VIT_05s0051g00590, Pectate lyase in Vitis vinifera

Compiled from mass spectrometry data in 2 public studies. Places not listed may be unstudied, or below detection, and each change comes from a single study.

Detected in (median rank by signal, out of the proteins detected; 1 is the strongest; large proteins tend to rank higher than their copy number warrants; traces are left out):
- leaf petiole; rank 280 of 3900 (1 study)
- leaf petiole (Vitis vinifera with Grapevine red blotch virus); rank 1400 of 4000 (1 study)

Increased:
- veraison vs pre-veraison, in berry mesocarp of Niagara Rosada grapevine: 2× (n=3)

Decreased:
- post-veraison vs pre-veraison, in berry mesocarp of Niagara Rosada grapevine: 1.6× (n=3)
- post-veraison vs veraison, in berry mesocarp of Niagara Rosada grapevine: 3.4× (n=3)